**Ubiquitin-conjugating enzyme E2 H (UBE2H) in Bos taurus [Q32LN1]**

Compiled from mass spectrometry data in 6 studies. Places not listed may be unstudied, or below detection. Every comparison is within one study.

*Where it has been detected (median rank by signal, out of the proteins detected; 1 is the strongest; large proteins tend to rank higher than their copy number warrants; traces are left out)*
soft palate epithelial cells (Bos taurus with Foot-and-mouth disease virus): no. 580 of 2400 (1 study)
submandibular gland: no. 1000 of 3100 (1 study)
embryo: no. 1200 of 1700 (1 study)
granulosa cells: no. 1900 of 4100 (1 study)
testis: no. 2700 of 4400 (1 study)
kidney: no. 3500 of 5200 (1 study)